== Lipids detected in the medulla oblongata of 3-week-old C57BL/6N mice by positive-mode LC-MS (rows 1–214 of 643) ==

The medulla, the lowest part of the brainstem and rich in myelinated fibre tracts, was dissected from saline-perfused male and female C57BL/6NCrl mice at 3 weeks of age. Any attached spinal cord was removed. Lipids were extracted with methyl tert-butyl ether and analysed by reversed-phase LC-MS in positive ion mode.

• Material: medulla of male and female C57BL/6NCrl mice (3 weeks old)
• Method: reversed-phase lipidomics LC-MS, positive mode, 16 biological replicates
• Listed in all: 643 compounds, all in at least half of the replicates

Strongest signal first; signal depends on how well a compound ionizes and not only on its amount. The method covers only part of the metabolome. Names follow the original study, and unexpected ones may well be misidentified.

1. PC 16:0_16:0
2. PC 16:0_18:0
3. PC 16:0_22:6
4. PC 18:1_18:1
5. SM 18:1;O2/18:0
6. PC 18:0_22:6
7. PC 18:0_20:4
8. PC 16:0_16:1
9. PC 14:0_16:0
10. PC 18:1_22:6
11. PC O-34:1 or PC P-34:0
12. PE P-18:1_16:0 or PE O-18:2_16:0
13. PC 18:1_20:4
14. PC 18:0_20:1
15. PE P-36:2 or PE O-36:3
16. PC 18:1_20:1
17. PE 38:6
18. PC 22:0_18:1
19. PC 38:2
20. PC 16:0_20:3
21. GlcCer 42:1;O2
22. PC O-38:1 or PC P-38:0
23. SM 42:2;O2
24. HexCer 18:1;O2/22:0
25. PC 17:0_18:1
26. PC 20:1_20:1
27. DG 18:0_20:4
28. PE O-18:1_22:4 or PE P-18:0_22:4
29. PC 18:1_18:2
30. PC 16:0_22:4
31. PE P-18:1_22:4 or PE O-18:2_22:4
32. PC 18:0_22:4
33. SM 42:1;O2
34. PC 18:0_18:0
35. Cholesterol
36. PE P-36:4 or PE O-36:5
37. PE P-18:1_20:1 or PE O-18:2_20:1
38. HexCer 18:0;O2/24:1
39. PC 18:1_24:1
40. PC 16:0_17:1
41. PC 24:0_18:1
42. PC O-32:0
43. PE P-18:1_20:3 or PE O-18:2_20:3
44. PC 38:3
45. HexCer 18:0;O2/22:0
46. SM 40:2;O2
47. PC 20:1_20:4
48. PC O-36:1 or PC P-36:0
49. PC O-34:0
50. Cer 18:1;O2/18:0
51. PE 36:4
52. PE O-37:2 or PE P-37:1
53. HexCer 18:1;O2/26:5
54. SHexCer 18:1;O2/24:1
55. PC 15:0_16:0
56. SM 18:1;O2/16:0
57. SM 40:0;O2
58. HexCer 18:1;O2/20:0
59. HexCer 18:0;O3/21:1;O
60. PC 42:7
61. Cer 18:1;O2/24:1
62. PC 18:1_20:3
63. PC P-32:0 or PC O-32:1
64. PC 36:1
65. PC 16:0_22:0
66. PC 16:0_22:5
67. LPC 16:0
68. PS 18:0_22:4
69. HexCer 18:2;O2/24:1
70. PC O-36:2 or PC P-36:1
71. PC 22:0_18:2
72. SM 18:1;O2/23:0
73. PE 18:0_20:3
74. PE P-18:1_20:2 or PE O-18:2_20:2
75. HexCer 18:1;O2/23:0
76. PC O-32:1 or PC P-32:0
77. SHexCer 18:1;O2/24:0
78. HexCer 18:0;O2/18:0
79. PC 22:6_22:6
80. PE P-18:1_22:1 or PE O-18:2_22:1
81. SM 42:0;O2
82. PC 24:0_20:4
83. DG 18:1_20:4
84. PC O-36:4 or PC P-36:3
85. DG 18:0_18:1
86. PC 20:0_20:4
87. PC 37:2
88. Cer 20:1;O2/18:0
89. HexCer 18:1;O2/26:1
90. Cer 42:1;O2
91. PC 24:0_18:2
92. PE O-41:7 or PE P-41:6
93. PI 40:6
94. PC 22:1_18:2
95. PC 17:0_22:6
96. PC 18:0_22:5
97. PC 37:1
98. PC 16:0_24:4
99. HexCer 18:0;O2/22:1
100. PE 18:1_20:3
101. PC 17:0_20:4
102. PC 38:1
103. HexCer 18:1;O2/24:0
104. Cer 18:0;O2/22:0
105. PC 35:0
106. PC 22:0_20:4
107. PC 20:2_20:4
108. PE 44:12
109. PE P-36:3 or PE O-36:4
110. PI 34:0
111. PE P-40:1 or PE O-40:2
112. DG 16:0_18:1
113. HexCer 18:1;O2/25:0
114. PC O-30:0
115. PE 18:1_18:2
116. PC 24:1_20:4
117. HexCer 18:0;O2/23:0
118. PC 24:1_18:2
119. LPC 18:1
120. PC 17:1_18:1
121. PE P-38:0 or PE O-38:1
122. DG 16:0_20:4
123. PC 21:0_18:1
124. PE O-40:10 or PE P-40:9
125. HexCer 18:1;O2/18:0
126. PS 40:1
127. PC 38:4
128. PC 18:0_20:3
129. DG 34:1
130. PC 22:1_20:4
131. PC 20:4_22:6
132. PC 18:0_24:4
133. PC 20:4_20:4
134. PC 14:0_14:0
135. PC 16:0_24:0
136. SM 38:0;O2
137. Cer 40:1;O2
138. SHexCer 18:1;O2/22:0
139. PE O-37:1 or PE P-37:0
140. PE P-16:0_16:1
141. PE O-39:5 or PE P-39:4
142. PC 16:0_17:0
143. DG 16:0_22:6
144. HexCer 37:0;O3
145. TG 16:0_18:0_18:1
146. PC 41:2
147. DG 18:1_18:1
148. PE 42:7
149. PE O-38:6 or PE P-38:5
150. HexCer 19:1;O2/24:1
151. PI 38:4
152. PC 44:2
153. PC O-34:2 or PC P-34:1
154. PS 38:2
155. PC O-38:5 or PC P-38:4
156. SM 36:1;O2
157. PE 16:1_18:1
158. HexCer 18:0;O2/20:0
159. PC 23:0_18:1
160. TG 16:0_18:1_18:1
161. PC O-36:0
162. HexCer 18:1;O2/24:1
163. PC 26:1_20:4
164. TG 16:0_16:0_18:1
165. PC 40:3
166. HexCer d41:2
167. PC 37:0
168. TG 16:0_18:1_22:6
169. SHexCer 18:1;O2/24:0;O
170. PE 16:0_20:3
171. PC O-38:2 or PC P-38:1
172. Cer 18:1;O2/24:0
173. Cer 41:1;O2
174. PS 40:2
175. PC O-39:7 or PC P-39:6
176. PC 42:6
177. PC O-36:3 or PC P-36:2
178. PE P-16:0_24:4 or PE O-16:1_24:4
179. PE O-18:2_20:4 or PE P-18:1_20:4
180. PE P-20:0_20:4 or PE O-20:1_20:4
181. HexCer 18:1;O2/22:1
182. Cer 18:2;O2/18:0
183. PC 18:2_20:4
184. DG 18:0_20:3
185. PE P-18:1_22:5 or PE O-18:2_22:5
186. DG 18:1_20:1
187. HexCer 18:0;O2/24:0
188. SM 36:2;O3
189. TG 16:0_18:0_22:6
190. CAR 18:0
191. PC O-38:4 or PC P-38:3
192. HexCer 18:1;O2/26:0
193. PC 36:0
194. TG 16:0_16:0_22:6
195. PC 39:2
196. DG 18:0_22:6
197. PC 16:1_22:6
198. TG 50:0
199. PE P-37:1 or PE O-37:2
200. SM 39:1;O2
201. SHexCer 18:1;O2/24:2
202. DG 18:0_20:1
203. PC 42:5
204. HexCer 18:1;O2/16:0
205. PC 18:0_24:6
206. SM 44:2;O2
207. PE P-38:5 or PE O-38:6
208. Cer 18:2;O2/24:1
209. SM 40:0;O3
210. TG 16:0_22:6_22:6
211. PE O-39:1 or PE P-39:0
212. PC 16:1_20:4
213. PC P-38:4 or PC O-38:5
214. SHexCer 18:0;O2/24:1